## sasG, Surface protein G, Staphylococcus aureus [Q2G2B2]

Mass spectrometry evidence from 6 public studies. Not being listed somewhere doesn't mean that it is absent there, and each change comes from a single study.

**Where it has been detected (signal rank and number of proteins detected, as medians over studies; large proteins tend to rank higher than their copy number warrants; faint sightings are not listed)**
cultured cells: rank 700 of 1600 (6 studies, 110 to 880)

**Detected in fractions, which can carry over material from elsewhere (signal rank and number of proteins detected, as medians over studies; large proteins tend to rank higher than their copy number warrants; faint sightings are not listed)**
cultured cells, cell surface: rank 50 of 750 (1 study)
cultured cells, culture medium: rank 160 of 800 (1 study)

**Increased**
Staphylococcus aureus NCTC8325 cultures in Mueller-Hinton broth; stationary phase vs exponential phase: 2.6-fold (n=4)

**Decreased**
Staphylococcus aureus NCTC 8325 cells grown in B medium; sorafenib-resistant isolate (3rd) vs wild type: 2.6-fold (n=4)